## Rplp0, Large ribosomal subunit protein uL10 in Mus musculus [P14869] (entries 1 to 203 of 610)

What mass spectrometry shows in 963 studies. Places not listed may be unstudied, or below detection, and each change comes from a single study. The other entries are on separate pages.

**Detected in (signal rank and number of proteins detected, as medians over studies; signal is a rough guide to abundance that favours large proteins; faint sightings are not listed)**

• preCFU-E bone marrow progenitors — #38 of 4400 (1 study)
• neocortex — #43 of 5100 (1 study)
• activated splenocytes — #44 of 5000 (1 study)
• blood progenitor cells — #78 of 8300 (1 study)
• preMegE bone marrow progenitors — #60 of 4200 (1 study)
• Th17 cells — #64 of 4600 (2 studies, 48 to 79)
• somites — #82 of 7500 (1 study)
• T-cell blasts — #62 of 4100 (1 study)
• BV-2 cells — #76 of 6000 (5 studies, 40 to 140)
• intestinal crypt (Paneth cell-enriched) — #31 of 1000 (1 study)
• cytotoxic T cells — #80 of 6600 (5 studies, 64 to 87)
• anterior presomitic mesoderm — #88 of 7500 (1 study)
• RIL-175 cells — #47 of 1900 (1 study)
• activated T cells — #54 of 2300 (1 study)
• head — #88 of 5800 (1 study)
• fetal liver HSPCs — #73 of 3800 (1 study)
• neuroblastoma tumor — #110 of 8200 (2 studies, 58 to 160)
• Ba/F3 cells — #84 of 4900 (3 studies, 41 to 120)
• RAW264.7 cells (Mus musculus with Streptococcus suis) — #64 of 2800 (1 study)
• pluripotent stem cells — #100 of 7000 (1 study)
• γδT17 cells — #95 of 6100 (1 study)
• embryonic stem cells — #86 of 4900 (26 studies, middle half 65 to 110)
• KPK cells — #74 of 3700 (1 study)
• liver-recruited macrophages — #84 of 4600 (1 study)
• posterior presomitic mesoderm — #110 of 7400 (1 study)
• Hoxb8 progenitor cells — #86 of 4800 (1 study)
• gastruloids — #90 of 5000 (1 study)
• activated B cells — #110 of 7800 (2 studies, 68 to 160)
• hepatoma cells — #120 of 8600 (1 study)
• tenocytes — #100 of 6200 (1 study)
• MIN6 cells — #98 of 5600 (2 studies)
• Hepa 1-6 cells — #100 of 6100 (2 studies, 90 to 120)
• spinal cord macrophages — #120 of 8400 (1 study)
• Pfa1 embryonic fibroblasts — #60 of 1900 (1 study)
• pancreatic epithelial cells — #100 of 5400 (1 study)
• reticulocytes — #62 of 2000 (1 study)
• hematopoietic progenitor cells — #110 of 6600 (1 study)
• kidney medullary cells — #91 of 4200 (1 study)
• MutuDC cells — #120 of 6400 (1 study)
• C2C12 cells — #100 of 4900 (3 studies, 48 to 110)
• Pfa1 cells — #94 of 4100 (1 study)
• 3T3-L1 adipocytes — #81 of 3000 (1 study)
• pancreas — #64 of 1800 (6 studies, 40 to 190)
• submandibular gland — #94 of 3900 (1 study)
• CD8+ T cells — #120 of 6500 (15 studies, middle half 83 to 170)
• J774A.1 cells (Mus musculus with Mycobacterium smegmatis) — #32 of 430 (1 study)
• dorsal root ganglion — #140 of 7900 (3 studies, 120 to 310)
• peritoneal macrophages — #130 of 6800 (1 study)
• B16-F10 cells — #140 of 7400 (1 study)
• cultured microglia — #130 of 7000 (1 study)
• blastocyst — #100 of 4200 (5 studies, 70 to 160)
• Paneth cells (Mus musculus with Salmonella enterica) — #110 of 4600 (1 study)
• IMG microglial cells — #140 of 7700 (2 studies, 110 to 180)
• CLU177 cells — #110 of 4100 (1 study)
• fibroblasts — #140 of 6400 (2 studies, 66 to 210)
• TtT/GF cells — #77 of 2000 (1 study)
• CT26 cells — #81 of 2100 (1 study)
• retinal progenitor cells — #120 of 4700 (1 study)
• spleen B cells — #140 of 5900 (2 studies, 120 to 160)
• Paneth cells — #120 of 4600 (1 study)
• KP-1 cells — #110 of 3600 (1 study)
• calvaria — #120 of 4600 (1 study)
• neural progenitor cells — #87 of 2400 (3 studies, 82 to 160)
• MEF cells — #130 of 5100 (1 study)
• intestinal organoids — #120 of 4600 (3 studies, 100 to 140)
• LM3 cells — #140 of 5800 (1 study)
• lens — #100 of 3100 (2 studies, 90 to 120)
• spermatocytes — #160 of 7000 (1 study)
• CD4+ T cells — #150 of 6100 (9 studies, middle half 100 to 200)
• tail tendon — #91 of 2300 (1 study)
• forebrain excitatory neurons — #130 of 4700 (1 study)
• forearm bone — #150 of 6400 (1 study)
• mini-oocytes — #150 of 6000 (1 study)
• AML12 cells — #140 of 5600 (2 studies, 140 to 150)
• spleen — #150 of 6300 (12 studies, middle half 110 to 300)
• embryonic fibroblasts — #140 of 4800 (26 studies, middle half 97 to 190)
• lung adenocarcinoma cells — #140 of 5500 (1 study)
• bEnd.3 cells — #140 of 5300 (2 studies, 120 to 160)
• marginal zone B cells — #140 of 4900 (1 study)
• splenic marginal zone B cells — #140 of 4900 (1 study)
• primary myoblasts — #140 of 5000 (2 studies, 140 to 150)
• splenic red pulp macrophages — #160 of 6400 (1 study)
• paw skin — #170 of 6900 (2 studies, 120 to 220)
• Th2 cells — #170 of 7200 (2 studies, 30 to 320)
• CGR8 cells — #160 of 6000 (1 study)
• granulosa cells — #120 of 3200 (1 study)
• thymus — #190 of 7800 (3 studies, 120 to 290)
• AML cells — #160 of 5600 (1 study)
• MPC3 cells — #110 of 2500 (1 study)
• distal colon — #170 of 6000 (1 study)
• cardiac outflow tract — #170 of 6200 (1 study)
• lymph node fibroblastic reticular cells — #110 of 2800 (1 study)
• naive CD8+ T cells — #150 of 4700 (2 studies, 120 to 180)
• proximal colon — #170 of 5900 (1 study)
• pre-B cells — #120 of 3000 (2 studies, 74 to 170)
• mIMCD-3 cells — #160 of 5100 (2 studies, 110 to 200)
• primary neurons — #160 of 5000 (2 studies, 150 to 160)
• Neuro-2a cells — #160 of 5200 (4 studies, 76 to 200)
• pancreatic islets — #160 of 5500 (7 studies, 37 to 360)
• pelvis — #170 of 6100 (1 study)
• spleen T cells — #130 of 3300 (1 study)
• NIH-3T3 cells — #150 of 4300 (9 studies, middle half 86 to 240)
• pericytes — #160 of 5000 (1 study)
• natural killer cells — #150 of 4600 (2 studies, 130 to 180)
• muscle satellite cells — #120 of 2700 (1 study)
• mammary tumor cells — #120 of 2800 (2 studies, 62 to 180)
• back skin — #140 of 3600 (1 study)
• J774A.1 cells — #130 of 3200 (2 studies, 34 to 230)
• calvarial osteoblasts — #160 of 4800 (1 study)
• GT1-7 cells — #140 of 3700 (1 study)
• bone marrow-derived macrophages (Mus musculus with Mycobacterium avium) — #110 of 2100 (1 study)
• alveolar macrophages — #160 of 4000 (1 study)
• muscle stem cells — #190 of 5900 (2 studies, 160 to 210)
• NCU10K cells — #150 of 3600 (1 study)
• bone marrow monocytes — #160 of 4100 (1 study)
• osteoclasts — #140 of 3400 (1 study)
• lineage-negative bone marrow cells — #160 of 4000 (1 study)
• embryo head — #210 of 7400 (1 study)
• small cell lung cancer cells — #190 of 5700 (1 study)
• ML-1 cells — #220 of 7000 (1 study)
• Y1 cells — #150 of 3400 (1 study)
• peritoneal exudate cells — #180 of 4700 (1 study)
• C2C12 myotubes — #160 of 3700 (4 studies, 140 to 320)
• pancreatic cancer cells — #230 of 7100 (1 study)
• bone marrow inflammatory monocytes — #220 of 6700 (1 study)
• intestinal crypts — #170 of 3800 (2 studies, 130 to 200)
• cortical cultures — #180 of 4200 (1 study)
• preosteoclasts — #200 of 5600 (1 study)
• podocytes — #200 of 5500 (2 studies, 180 to 230)
• glomeruli — #280 of 9700 (1 study)
• bone marrow pro/pre-B cells — #180 of 4200 (1 study)
• ovary — #230 of 6900 (2 studies, 170 to 290)
• colon epithelial cells — #190 of 4700 (5 studies, 46 to 350)
• splenic CD4+ T cells — #120 of 1700 (1 study)
• forepaw — #170 of 3500 (1 study)
• Hoxb8-derived macrophages — #200 of 5100 (2 studies, 190 to 220)
• colon epithelium (Mus musculus with Citrobacter rodentium) — #230 of 6300 (1 study)
• neural stem cells — #170 of 3600 (4 studies, 94 to 350)
• testis — #210 of 5200 (9 studies, middle half 190 to 230)
• stomach — #260 of 7700 (3 studies, 210 to 320)
• bone marrow stromal cells — #84 of 800 (1 study)
• prostate — #170 of 3100 (2 studies, 150 to 180)
• cortical cultures (Mus musculus with Human alphaherpesvirus 1) — #200 of 4100 (1 study)
• cortical neurons — #220 of 4900 (9 studies, middle half 200 to 260)
• leukemia stem cells — #240 of 6100 (2 studies, 160 to 330)
• round spermatids — #250 of 6100 (2 studies, 210 to 280)
• ileum — #130 of 1600 (3 studies, 120 to 260)
• glomerular endothelial cells — #200 of 4000 (1 study)
• cortical GFP-negative cells — #200 of 3900 (2 studies)
• skin fibroblasts — #240 of 5400 (1 study)
• large intestine — #280 of 7300 (1 study)
• intestinal epithelial cells — #280 of 7300 (1 study)
• RAW264.7 cells — #210 of 3800 (6 studies, 57 to 290)
• B cells — #260 of 6000 (3 studies, 86 to 900)
• lung tumor-derived cells — #140 of 1800 (1 study)
• intestinal villus — #110 of 1000 (1 study)
• cortical thymic epithelial cells — #180 of 2900 (1 study)
• lymph node T cells — #280 of 7000 (1 study)
• spermatogonia — #260 of 5900 (2 studies, 180 to 340)
• skin — #180 of 2600 (4 studies, 150 to 420)
• inhibitory forebrain neurons — #210 of 3800 (1 study)
• naive CD4+ T cells — #170 of 2300 (2 studies, 150 to 190)
• mesangial cells — #210 of 3500 (1 study)
• periodontal ligament — #78 of 500 (1 study)
• EpH4 cells — #150 of 1800 (1 study)
• cancer-associated fibroblasts — #260 of 5500 (1 study)
• peritoneal mast cells — #240 of 4700 (1 study)
• cortical projection neurons — #130 of 1400 (1 study)
• neural retina — #280 of 6200 (2 studies, 210 to 360)
• bone marrow-derived macrophages — #220 of 3600 (13 studies, middle half 180 to 340)
• T cells — #260 of 5100 (4 studies, 74 to 460)
• spinal cord stem cell cultures — #260 of 4900 (1 study)
• ileum (Mus musculus with Schistosoma mansoni) — #120 of 1100 (1 study)
• cecum — #240 of 4200 (1 study)
• hippocampal neurons — #320 of 7300 (2 studies, 270 to 360)
• kidney glomerulus — #360 of 8800 (1 study)
• small intestine epithelium — #250 of 4200 (2 studies, 240 to 270)
• reprogrammed hepatocytes — #240 of 3800 (1 study)
• cortical astrocytes — #140 of 1200 (1 study)
• C2C12 myoblasts — #160 of 1700 (1 study)
• immortalized macrophages — #230 of 3400 (2 studies, 63 to 400)
• gastric epithelial cells — #260 of 4400 (1 study)
• astrocytes — #330 of 6800 (2 studies, 120 to 540)
• brain endothelial cells — #220 of 3100 (7 studies, 190 to 370)
• sublingual gland — #250 of 3900 (1 study)
• colon — #230 of 3300 (12 studies, middle half 180 to 260)
• macrophages — #300 of 5500 (2 studies, 220 to 380)
• embryonic cerebral cortex — #320 of 6200 (2 studies, 290 to 360)
• BMA3.1A7 cells — #300 of 5500 (1 study)
• embryo — #300 of 5400 (2 studies, 66 to 540)
• LSK hematopoietic stem and progenitor cells — #160 of 1500 (1 study)
• lens fiber cells — #200 of 2300 (1 study)
• bone marrow neutrophils — #260 of 3700 (4 studies, 170 to 490)
• microglia — #320 of 5600 (10 studies, middle half 230 to 410)
• bone marrow — #220 of 2600 (5 studies, 120 to 290)
• E0771 cells — #340 of 6000 (1 study)
• jejunum — #300 of 4500 (4 studies, 140 to 340)
• ear dermis — #200 of 2000 (1 study)
• back skin dermis — #190 of 1900 (1 study)
• hepatocytes — #270 of 3600 (6 studies, 99 to 1100)
• adipose tissue — #370 of 6500 (1 study)
• cecal submucosal edema — #210 of 2100 (1 study)
• full-grown oocytes — #270 of 3200 (2 studies, 180 to 360)